# cysG, Siroheme synthase, Escherichia coli [P0AEA8]

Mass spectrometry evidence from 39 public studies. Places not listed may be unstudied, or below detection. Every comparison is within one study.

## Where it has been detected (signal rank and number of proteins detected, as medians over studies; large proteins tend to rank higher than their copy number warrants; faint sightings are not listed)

- cultured cells (Escherichia coli with Piromyces finnis) — no. 660 of 1600 (1 study)
- cultured cells (Escherichia coli with Escherichia virus T7) — no. 880 of 2700 (1 study)
- biofilm — no. 870 of 2400 (1 study)
- cultured cells — no. 1000 of 2100 (32 studies, middle half 910 to 1100)
- cultured cells (Escherichia coli with Escherichia phage hildybeyeler) — no. 1600 of 2400 (1 study)

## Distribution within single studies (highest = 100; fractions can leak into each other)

- fractions of cultured cells: membrane vesicles, gradient fraction 2 100, membrane vesicles, gradient fraction 3 91, membrane vesicles, gradient fraction 4 86, membrane vesicles, gradient fraction 10 82, down to membrane vesicles 52

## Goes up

- Escherichia coli K-12 MG1655 cultures | 5x rnpA49 amplification vs rnpA49 parent, both at 30 C | 1.3x (n=2)
- Escherichia coli K-12 MG1655 cultures | 5x rnpA49 amplification vs rnpA49 parent, both at 40 C | 1.9x (n=2)
- engineered formatotrophic Escherichia coli K4 strains | evolved K4Me2 vs K4e parental strain | 1.6x (n=3)

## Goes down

- Escherichia coli clinical strain B36 cells | human serum vs RPMI medium, 2 h | 1.6x (n=6)

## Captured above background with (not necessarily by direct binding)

- avidin pull-downs from Escherichia coli K12 cells | XP probe pull-down vs DMSO without probe | 3.4x (n=4)
- photoaffinity probe streptavidin pull-downs from Escherichia coli K-12 lysate | phosphohistidine analog probe pull-down vs methyl control probe pull-down | 7.3x (n=3)